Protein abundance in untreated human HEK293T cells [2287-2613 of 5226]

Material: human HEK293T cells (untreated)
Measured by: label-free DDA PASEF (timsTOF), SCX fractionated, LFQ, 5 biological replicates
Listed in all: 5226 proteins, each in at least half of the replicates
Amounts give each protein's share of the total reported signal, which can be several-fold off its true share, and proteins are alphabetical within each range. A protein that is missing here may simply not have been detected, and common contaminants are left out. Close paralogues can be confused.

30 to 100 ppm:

| Gene name | Accession | Protein name |
| --- | --- | --- |
| AARS2 | Q5JTZ9 | Alanine--tRNA ligase, mitochondrial |
| ACADSB | P45954 | Short/branched chain specific acyl-CoA dehydrogenase, mitochondrial |
| ACOT13 | Q9NPJ3 | Acyl-coenzyme A thioesterase 13 |
| ACTR1B | P42025 | Beta-centractin |
| ADI1 | Q9BV57 | Acireductone dioxygenase |
| ADK | P55263 | Adenosine kinase |
| ALDH16A1 | Q8IZ83 | Aldehyde dehydrogenase family 16 member A1 |
| ALDH3A2 | P51648 | Aldehyde dehydrogenase family 3 member A2 |
| ALG5 | Q9Y673 | Dolichyl-phosphate beta-glucosyltransferase |
| ALG6 | Q9Y672 | Dolichyl pyrophosphate Man9GlcNAc2 alpha-1,3-glucosyltransferase |
| ANLN | Q9NQW6 | Anillin |
| ANXA7 | P20073 | Annexin A7 |
| AP1S1 | P61966 | AP-1 complex subunit sigma-1A |
| AP2A2 | O94973 | AP-2 complex subunit alpha-2 |
| ARID2 | Q68CP9 | AT-rich interactive domain-containing protein 2 |
| ARL1 | P40616 | ADP-ribosylation factor-like protein 1 |
| ARMT1 | Q9H993 | Damage-control phosphatase ARMT1 |
| ARPC4 | P59998 | Actin-related protein 2/3 complex subunit 4 |
| ATP11C | Q8NB49 | Phospholipid-transporting ATPase IG |
| ATP2B4 | P23634 | Plasma membrane calcium-transporting ATPase 4 |
| ATP5ME | P56385 | ATP synthase F(0) complex subunit e, mitochondrial |
| ATP6V1C1 | P21283 | V-type proton ATPase subunit C 1 |
| ATXN2 | Q99700 | Ataxin-2 |
| BABAM2 | Q9NXR7 | BRISC and BRCA1-A complex member 2 |
| BBS2 | Q9BXC9 | BBSome complex member BBS2 |
| BIRC6 | Q9NR09 | Dual E2 ubiquitin-conjugating enzyme/E3 ubiquitin-protein ligase BIRC6 |
| BRAT1 | Q6PJG6 | Integrator complex assembly factor BRAT1 |
| BRIX1 | Q8TDN6 | Ribosome biogenesis protein BRX1 homolog |
| BUD23 | O43709 | 18S rRNA (guanine-N(7))-methyltransferase |
| C11orf98 | E9PRG8 | Uncharacterized protein C11orf98 |
| CAAP1 | Q9H8G2 | Caspase activity and apoptosis inhibitor 1 |
| CACUL1 | Q86Y37 | CDK2-associated and cullin domain-containing protein 1 |
| CADM1 | Q9BY67 | Cell adhesion molecule 1 |
| CALCOCO2 | Q13137 | Calcium-binding and coiled-coil domain-containing protein 2 |
| CBX2 | Q14781 | Chromobox protein homolog 2 |
| CCDC124 | Q96CT7 | Coiled-coil domain-containing protein 124 |
| CCDC22 | O60826 | Coiled-coil domain-containing protein 22 |
| CDC42EP4 | Q9H3Q1 | Cdc42 effector protein 4 |
| CDK11B/CDK11A | P21127 | Cyclin-dependent kinase 11B |
| CDK2 | P24941 | Cyclin-dependent kinase 2 |
| CDKN2AIP | Q9NXV6 | CDKN2A-interacting protein |
| CGN | Q9P2M7 | Cingulin |
| CHM | P24386 | Rab proteins geranylgeranyltransferase component A 1 |
| CMTR1 | Q8N1G2 | Cap-specific mRNA (nucleoside-2'-O-)-methyltransferase 1 |
| CNPY2 | Q9Y2B0 | Protein canopy homolog 2 |
| COA5 | Q86WW8 | Cytochrome c oxidase assembly factor 5 |
| COLGALT1 | Q8NBJ5 | Procollagen galactosyltransferase 1 |
| CORO7 | P57737 | Coronin-7 |
| CPNE1 | Q99829 | Copine-1 |
| CRBN | Q96SW2 | Protein cereblon |
| CTDSPL2 | Q05D32 | CTD small phosphatase-like protein 2 |
| CTSC | P53634 | Dipeptidyl peptidase 1 |
| CUL5 | Q93034 | Cullin-5 |
| CUSTOS | Q96C57 | Protein CUSTOS |
| CWC15 | Q9P013 | Spliceosome-associated protein CWC15 homolog |
| CYB5R1 | Q9UHQ9 | NADH-cytochrome b5 reductase 1 |
| CYC1 | P08574 | Cytochrome c1, heme protein, mitochondrial |
| DCAF13 | Q9NV06 | DDB1- and CUL4-associated factor 13 |
| DDAH1 | O94760 | N(G),N(G)-dimethylarginine dimethylaminohydrolase 1 |
| DDX51 | Q8N8A6 | ATP-dependent RNA helicase DDX51 |
| DDX54 | Q8TDD1 | ATP-dependent RNA helicase DDX54 |
| DDX55 | Q8NHQ9 | ATP-dependent RNA helicase DDX55 |
| DECR2 | Q9NUI1 | Peroxisomal 2,4-dienoyl-CoA reductase [(3E)-enoyl-CoA-producing] |
| DHX37 | Q8IY37 | Probable ATP-dependent RNA helicase DHX37 |
| DIAPH2 | O60879 | Protein diaphanous homolog 2 |
| DNAJC11 | Q9NVH1 | DnaJ homolog subfamily C member 11 |
| DNAJC5 | Q9H3Z4 | DnaJ homolog subfamily C member 5 |
| DNMT3A | Q9Y6K1 | DNA (cytosine-5)-methyltransferase 3A |
| DPM1 | O60762 | Dolichol-phosphate mannosyltransferase subunit 1 |
| DTNA | Q9Y4J8 | Dystrobrevin alpha |
| DYNC1LI2 | O43237 | Cytoplasmic dynein 1 light intermediate chain 2 |
| ECSIT | Q9BQ95 | Evolutionarily conserved signaling intermediate in Toll pathway, mitochondrial |
| EFHD2 | Q96C19 | EF-hand domain-containing protein D2 |
| EHD1 | Q9H4M9 | EH domain-containing protein 1 |
| EIF2AK2 | P19525 | Interferon-induced, double-stranded RNA-activated protein kinase |
| ENPP4 | Q9Y6X5 | Bis(5'-adenosyl)-triphosphatase ENPP4 |
| EPS15L1 | Q9UBC2 | Epidermal growth factor receptor substrate 15-like 1 |
| ERAL1 | O75616 | GTPase Era, mitochondrial |
| ERCC6L | Q2NKX8 | DNA excision repair protein ERCC-6-like |
| ETFDH | Q16134 | Electron transfer flavoprotein-ubiquinone oxidoreductase, mitochondrial |
| EXOSC2 | Q13868 | Exosome complex component RRP4 |
| FAM136A | Q96C01 | Protein FAM136A |
| FHL2 | Q14192 | Four and a half LIM domains protein 2 |
| FKBP2 | P26885 | Peptidyl-prolyl cis-trans isomerase FKBP2 |
| FYCO1 | Q9BQS8 | FYVE and coiled-coil domain-containing protein 1 |
| GALNT1 | Q10472 | Polypeptide N-acetylgalactosaminyltransferase 1 |
| GAN | Q9H2C0 | Gigaxonin |
| GATD3 | P0DPI2 | Glutamine amidotransferase-like class 1 domain-containing protein 3, mitochondrial |
| GBE1 | Q04446 | 1,4-alpha-glucan-branching enzyme |
| GCC2 | Q8IWJ2 | GRIP and coiled-coil domain-containing protein 2 |
| GIGYF2 | Q6Y7W6 | GRB10-interacting GYF protein 2 |
| GLE1 | Q53GS7 | mRNA export factor GLE1 |
| GLUL | P15104 | Glutamine synthetase |
| GOLGA7 | Q7Z5G4 | Golgin subfamily A member 7 |
| GOLM1 | Q8NBJ4 | Golgi membrane protein 1 |
| GPAT4 | Q86UL3 | Glycerol-3-phosphate acyltransferase 4 |
| GPATCH4 | Q5T3I0 | G patch domain-containing protein 4 |
| GPD2 | P43304 | Glycerol-3-phosphate dehydrogenase, mitochondrial |
| GRK2 | P25098 | Beta-adrenergic receptor kinase 1 |
| GSTM2 | P28161 | Glutathione S-transferase Mu 2 |
| GTF3C4 | Q9UKN8 | General transcription factor 3C polypeptide 4 |
| HARS2 | P49590 | Histidine--tRNA ligase, mitochondrial |
| HAUS6 | Q7Z4H7 | HAUS augmin-like complex subunit 6 |
| HDDC2 | Q7Z4H3 | 5'-deoxynucleotidase HDDC2 |
| HECTD1 | Q9ULT8 | E3 ubiquitin-protein ligase HECTD1 |
| HIBCH | Q6NVY1 | 3-hydroxyisobutyryl-CoA hydrolase, mitochondrial |
| HSPA14 | Q0VDF9 | Heat shock 70 kDa protein 14 |
| HSPB1 | P04792 | Heat shock protein beta-1 |
| IFT27 | Q9BW83 | Intraflagellar transport protein 27 homolog |
| IGF2BP2 | Q9Y6M1 | Insulin-like growth factor 2 mRNA-binding protein 2 |
| IMP3 | Q9NV31 | U3 small nucleolar ribonucleoprotein protein IMP3 |
| ING5 | Q8WYH8 | Inhibitor of growth protein 5 |
| INTS1 | Q8N201 | Integrator complex subunit 1 |
| IQGAP2 | Q13576 | Ras GTPase-activating-like protein IQGAP2 |
| IRF2BP1 | Q8IU81 | Interferon regulatory factor 2-binding protein 1 |
| ISOC1 | Q96CN7 | Isochorismatase domain-containing protein 1 |
| ITGA2 | P17301 | Integrin alpha-2 |
| ITM2B | Q9Y287 | Integral membrane protein 2B |
| KAT8 | Q9H7Z6 | Histone acetyltransferase KAT8 |
| KDM4A | O75164 | Lysine-specific demethylase 4A |
| KHDC4 | Q7Z7F0 | KH homology domain-containing protein 4 |
| KIDINS220 | Q9ULH0 | Kinase D-interacting substrate of 220 kDa |
| KIF15 | Q9NS87 | Kinesin-like protein KIF15 |
| KIF18B | Q86Y91 | Kinesin-like protein KIF18B |
| KIF21A | Q7Z4S6 | Kinesin-like protein KIF21A |
| KIF4A | O95239 | Chromosome-associated kinesin KIF4A |
| KIN | O60870 | DNA/RNA-binding protein KIN17 |
| KTI12 | Q96EK9 | Protein KTI12 homolog |
| LAMC1 | P11047 | Laminin subunit gamma-1 |
| LIN28B | Q6ZN17 | Protein lin-28 homolog B |
| LONP2 | Q86WA8 | Lon protease homolog 2, peroxisomal |
| LRWD1 | Q9UFC0 | Leucine-rich repeat and WD repeat-containing protein 1 |
| LZTFL1 | Q9NQ48 | Leucine zipper transcription factor-like protein 1 |
| MACF1 | Q9UPN3 | Microtubule-actin cross-linking factor 1, isoforms 1/2/3/4/5 |
| MAGED1 | Q9Y5V3 | Melanoma-associated antigen D1 |
| MARK2 | Q7KZI7 | Serine/threonine-protein kinase MARK2 |
| MAT2B | Q9NZL9 | Methionine adenosyltransferase 2 subunit beta |
| MAX | P61244 | Protein max |
| MCM3AP | O60318 | Germinal-center associated nuclear protein |
| MCRS1 | Q96EZ8 | Microspherule protein 1 |
| MELK | Q14680 | Maternal embryonic leucine zipper kinase |
| MEN1 | O00255 | Menin |
| MIA2 | Q96PC5 | Melanoma inhibitory activity protein 2 |
| MICAL3 | Q7RTP6 | [F-actin]-monooxygenase MICAL3 |
| MINDY3 | Q9H8M7 | Ubiquitin carboxyl-terminal hydrolase MINDY-3 |
| MLLT1 | Q03111 | Protein ENL |
| MOV10 | Q9HCE1 | Helicase MOV-10 |
| MRPL21 | Q7Z2W9 | Large ribosomal subunit protein bL21m |
| MRPL46 | Q9H2W6 | Large ribosomal subunit protein mL46 |
| MRPS21 | P82921 | Small ribosomal subunit protein bS21m |
| MRRF | Q96E11 | Ribosome-recycling factor, mitochondrial |
| MT-ATP6 | P00846 | ATP synthase F(0) complex subunit a |
| MTA1 | Q13330 | Metastasis-associated protein MTA1 |
| MTARC1 | Q5VT66 | Mitochondrial amidoxime-reducing component 1 |
| MTOR | P42345 | Serine/threonine-protein kinase mTOR |
| MTRR | Q9UBK8 | Methionine synthase reductase |
| MTX3 | Q5HYI7 | Metaxin-3 |
| MYCBP2 | O75592 | E3 ubiquitin-protein ligase MYCBP2 |
| NAA25 | Q14CX7 | N-alpha-acetyltransferase 25, NatB auxiliary subunit |
| NAA30 | Q147X3 | N-alpha-acetyltransferase 30 |
| NACC1 | Q96RE7 | Nucleus accumbens-associated protein 1 |
| NADK2 | Q4G0N4 | NAD kinase 2, mitochondrial |
| NAPA | P54920 | Alpha-soluble NSF attachment protein |
| NARS2 | Q96I59 | Asparaginyl-tRNA synthetase |
| NCLN | Q969V3 | BOS complex subunit NCLN |
| NDC1 | Q9BTX1 | Nucleoporin NDC1 |
| NDRG1 | Q92597 | Protein NDRG1 |
| NDRG3 | Q9UGV2 | Protein NDRG3 |
| NDUFA9 | Q16795 | NADH dehydrogenase [ubiquinone] 1 alpha subcomplex subunit 9, mitochondrial |
| NEK9 | Q8TD19 | Serine/threonine-protein kinase Nek9 |
| NGDN | Q8NEJ9 | Neuroguidin |
| NOC4L | Q9BVI4 | Nucleolar complex protein 4 homolog |
| NTHL1 | P78549 | Endonuclease III-like protein 1 |
| NUB1 | Q9Y5A7 | NEDD8 ultimate buster 1 |
| NUDT1 | P36639 | Oxidized purine nucleoside triphosphate hydrolase |
| NUDT16L1 | Q9BRJ7 | Tudor-interacting repair regulator protein |
| NUF2 | Q9BZD4 | Kinetochore protein Nuf2 |
| NUP35 | Q8NFH5 | Nucleoporin NUP35 |
| NUP37 | Q8NFH4 | Nucleoporin Nup37 |
| NUP43 | Q8NFH3 | Nucleoporin Nup43 |
| OBSL1 | O75147 | Obscurin-like protein 1 |
| ORC3 | Q9UBD5 | Origin recognition complex subunit 3 |
| ORMDL2/ORMDL1 | Q53FV1 | ORM1-like protein 2 |
| OTUD5 | Q96G74 | OTU domain-containing protein 5 |
| OXSM | Q9NWU1 | 3-oxoacyl-[acyl-carrier-protein] synthase, mitochondrial |
| P3H1 | Q32P28 | Prolyl 3-hydroxylase 1 |
| PANK4 | Q9NVE7 | 4'-phosphopantetheine phosphatase |
| PARN | O95453 | Poly(A)-specific ribonuclease PARN |
| PCM1 | Q15154 | Pericentriolar material 1 protein |
| PCNT | O95613 | Pericentrin |
| PCYT1A/PCYT1B | P49585 | Choline-phosphate cytidylyltransferase A |
| PDCD10 | Q9BUL8 | Programmed cell death protein 10 |
| PDCD4 | Q53EL6 | Programmed cell death protein 4 |
| PDHX | O00330 | Pyruvate dehydrogenase protein X component, mitochondrial |
| PDXP | Q96GD0 | Chronophin |
| PEF1 | Q9UBV8 | Peflin |
| PELO | Q9BRX2 | Protein pelota homolog |
| PHPT1 | Q9NRX4 | 14 kDa phosphohistidine phosphatase |
| PI4K2A | Q9BTU6 | Phosphatidylinositol 4-kinase type 2-alpha |
| PI4KA | P42356 | Phosphatidylinositol 4-kinase alpha |
| PIK3C3 | Q8NEB9 | Phosphatidylinositol 3-kinase catalytic subunit type 3 |
| PIP4K2C | Q8TBX8 | Phosphatidylinositol 5-phosphate 4-kinase type-2 gamma |
| PLPBP | O94903 | Pyridoxal phosphate homeostasis protein |
| PLRG1 | O43660 | Pleiotropic regulator 1 |
| PLS1 | Q14651 | Plastin-1 |
| PODXL | O00592 | Podocalyxin |
| POLR1B | Q9H9Y6 | DNA-directed RNA polymerase I subunit RPA2 |
| POM121 | Q96HA1 | Nuclear envelope pore membrane protein POM 121 |
| POR | P16435 | NADPH--cytochrome P450 reductase |
| PPFIA1 | Q13136 | Liprin-alpha-1 |
| PPP1R7 | Q15435 | Protein phosphatase 1 regulatory subunit 7 |
| PPP2R5A | Q15172 | Serine/threonine-protein phosphatase 2A 56 kDa regulatory subunit alpha isoform |
| PPP6C | O00743 | Serine/threonine-protein phosphatase 6 catalytic subunit |
| PREP | P48147 | Prolyl endopeptidase |
| PRPF31 | Q8WWY3 | U4/U6 small nuclear ribonucleoprotein Prp31 |
| PRXL2A | Q9BRX8 | Peroxiredoxin-like 2A |
| PTPRF | P10586 | Receptor-type tyrosine-protein phosphatase F |
| PUS7 | Q96PZ0 | Pseudouridylate synthase 7 homolog |
| PWP2 | Q15269 | Periodic tryptophan protein 2 homolog |
| QRSL1 | Q9H0R6 | Glutamyl-tRNA(Gln) amidotransferase subunit A, mitochondrial |
| RAB35 | Q15286 | Ras-related protein Rab-35 |
| RAB5B | P61020 | Ras-related protein Rab-5B |
| RAB8A | P61006 | Ras-related protein Rab-8A |
| RABGAP1L | B7ZAP0 | Rab GTPase-activating protein 1-like, isoform 10 |
| RABGGTB | P53611 | Geranylgeranyl transferase type-2 subunit beta |
| RAD51AP1 | Q96B01 | RAD51-associated protein 1 |
| RALB | P11234 | Ras-related protein Ral-B |
| RAP1GDS1 | P52306 | Rap1 GTPase-GDP dissociation stimulator 1 |
| RBBP5 | Q15291 | Retinoblastoma-binding protein 5 |
| RBM3 | P98179 | RNA-binding protein 3 |
| REXO2 | Q9Y3B8 | Oligoribonuclease, mitochondrial |
| RHOT2 | Q8IXI1 | Mitochondrial Rho GTPase 2 |
| RIMOC1 | A6NDU8 | RAB7A-interacting MON1-CCZ1 complex subunit 1 |
| RIOX2 | Q8IUF8 | Ribosomal oxygenase 2 |
| RMDN3 | Q96TC7 | Regulator of microtubule dynamics protein 3 |
| RNASEH2A | O75792 | Ribonuclease H2 subunit A |
| RNASEH2C | Q8TDP1 | Ribonuclease H2 subunit C |
| RNF121 | Q9H920 | E3 ubiquitin ligase RNF121 |
| RNF14 | Q9UBS8 | E3 ubiquitin-protein ligase RNF14 |
| RNF2 | Q99496 | E3 ubiquitin-protein ligase RING2 |
| RPF2 | Q9H7B2 | Ribosome production factor 2 homolog |
| RPP25 | Q9BUL9 | Ribonuclease P protein subunit p25 |
| RPP25L | Q8N5L8 | Ribonuclease P protein subunit p25-like protein |
| RPP30 | P78346 | Ribonuclease P protein subunit p30 |
| SCAMP1 | O15126 | Secretory carrier-associated membrane protein 1 |
| SCO2 | O43819 | Protein SCO2 homolog, mitochondrial |
| SDF2L1 | Q9HCN8 | Stromal cell-derived factor 2-like protein 1 |
| SENP5 | Q96HI0 | Sentrin-specific protease 5 |
| SEPHS2 | Q99611 | Selenide, water dikinase 2 |
| SERINC1 | Q9NRX5 | Serine incorporator 1 |
| SERPINB6 | P35237 | Serpin B6 |
| SETD1A | O15047 | Histone-lysine N-methyltransferase SETD1A |
| SFXN2 | Q96NB2 | Sideroflexin-2 |
| SIN3A | Q96ST3 | Paired amphipathic helix protein Sin3a |
| SIRT1 | Q96EB6 | NAD-dependent protein deacetylase sirtuin-1 |
| SLC12A2 | P55011 | Solute carrier family 12 member 2 |
| SLC25A10 | Q9UBX3 | Mitochondrial dicarboxylate carrier |
| SLC25A20 | O43772 | Mitochondrial carnitine/acylcarnitine carrier protein |
| SLC25A4 | P12235 | ADP/ATP translocase 1 |
| SLC29A1 | Q99808 | Equilibrative nucleoside transporter 1 |
| SLC35F2 | Q8IXU6 | Solute carrier family 35 member F2 |
| SLC7A1 | P30825 | High affinity cationic amino acid transporter 1 |
| SLMAP | Q14BN4 | Sarcolemmal membrane-associated protein |
| SMARCAD1 | Q9H4L7 | SWI/SNF-related matrix-associated actin-dependent regulator of chromatin subfamily A containing DEAD/H box 1 |
| SMC6 | Q96SB8 | Structural maintenance of chromosomes protein 6 |
| SMG8 | Q8ND04 | Nonsense-mediated mRNA decay factor SMG8 |
| SMG9 | Q9H0W8 | Nonsense-mediated mRNA decay factor SMG9 |
| SMPDL3B | Q92485 | Acid sphingomyelinase-like phosphodiesterase 3b |
| SMS | P52788 | Spermine synthase |
| SNCA | P37840 | Alpha-synuclein |
| SNX12 | Q9UMY4 | Sorting nexin-12 |
| SORD | Q00796 | Sorbitol dehydrogenase |
| SPART | Q8N0X7 | Spartin |
| SPG21 | Q9NZD8 | Maspardin |
| SPR | P35270 | Sepiapterin reductase |
| SREK1 | Q8WXA9 | Splicing regulatory glutamine/lysine-rich protein 1 |
| STAG2 | Q8N3U4 | Cohesin subunit SA-2 |
| STAMBP | O95630 | STAM-binding protein |
| STAU2 | Q9NUL3 | Double-stranded RNA-binding protein Staufen homolog 2 |
| STK10 | O94804 | Serine/threonine-protein kinase 10 |
| STOM | P27105 | Stomatin |
| STRN3 | Q13033 | Striatin-3 |
| STX5 | Q13190 | Syntaxin-5 |
| SUOX | P51687 | Sulfite oxidase, mitochondrial |
| SUPT20H | Q8NEM7 | Transcription factor SPT20 homolog |
| TACC3 | Q9Y6A5 | Transforming acidic coiled-coil-containing protein 3 |
| TARS2 | Q9BW92 | Threonine--tRNA ligase, mitochondrial |
| TBC1D10B | Q4KMP7 | TBC1 domain family member 10B |
| TCERG1 | O14776 | Transcription elongation regulator 1 |
| TCF25 | Q9BQ70 | Ribosome quality control complex subunit TCF25 |
| TENT4B | Q8NDF8 | Terminal nucleotidyltransferase 4B |
| TEX10 | Q9NXF1 | Testis-expressed protein 10 |
| THOC6 | Q86W42 | THO complex subunit 6 |
| TRIM33 | Q9UPN9 | E3 ubiquitin-protein ligase TRIM33 |
| TRMT6 | Q9UJA5 | tRNA (adenine(58)-N(1))-methyltransferase non-catalytic subunit TRM6 |
| TRPC4AP | Q8TEL6 | Short transient receptor potential channel 4-associated protein |
| TSG101 | Q99816 | Tumor susceptibility gene 101 protein |
| TSR3 | Q9UJK0 | 18S rRNA aminocarboxypropyltransferase |
| TTF2 | Q9UNY4 | Transcription termination factor 2 |
| TTK | P33981 | Dual specificity protein kinase TTK |
| TUBGCP2 | Q9BSJ2 | Gamma-tubulin complex component 2 |
| TXNRD1 | Q16881 | Thioredoxin reductase 1, cytoplasmic |
| TXNRD2 | Q9NNW7 | Thioredoxin reductase 2, mitochondrial |
| UAP1 | Q16222 | UDP-N-acetylhexosamine pyrophosphorylase |
| UBA3 | Q8TBC4 | NEDD8-activating enzyme E1 catalytic subunit |
| UBE2G1 | P62253 | Ubiquitin-conjugating enzyme E2 G1 |
| UBE2Q1 | Q7Z7E8 | Ubiquitin-conjugating enzyme E2 Q1 |
| UBE3A | Q05086 | Ubiquitin-protein ligase E3A |
| UBFD1 | O14562 | Ubiquitin domain-containing protein UBFD1 |
| UBIAD1 | Q9Y5Z9 | UbiA prenyltransferase domain-containing protein 1 |
| UBR3 | Q6ZT12 | E3 ubiquitin-protein ligase UBR3 |
| UFD1 | Q92890 | Ubiquitin recognition factor in ER-associated degradation protein 1 |
| USP24 | Q9UPU5 | Ubiquitin carboxyl-terminal hydrolase 24 |
| USP39 | Q53GS9 | Ubiquitin carboxyl-terminal hydrolase 39 |
| UTRN | P46939 | Utrophin |
| VPS26C | O14972 | Vacuolar protein sorting-associated protein 26C |
| VPS72 | Q15906 | Vacuolar protein sorting-associated protein 72 homolog |
| WDFY1 | Q8IWB7 | WD repeat and FYVE domain-containing protein 1 |
| WDR33 | Q9C0J8 | pre-mRNA 3' end processing protein WDR33 |
| WNK1 | Q9H4A3 | Serine/threonine-protein kinase WNK1 |
| XPO7 | Q9UIA9 | Exportin-7 |
| YTHDC1 | Q96MU7 | YTH domain-containing protein 1 |
| ZBTB33 | Q86T24 | Transcriptional regulator Kaiso |
| ZNF598 | Q86UK7 | E3 ubiquitin-protein ligase ZNF598 |
| ZNF687 | Q8N1G0 | Zinc finger protein 687 |
| ZNF800 | Q2TB10 | Zinc finger protein 800 |
| ZNHIT6 | Q9NWK9 | Box C/D snoRNA protein 1 |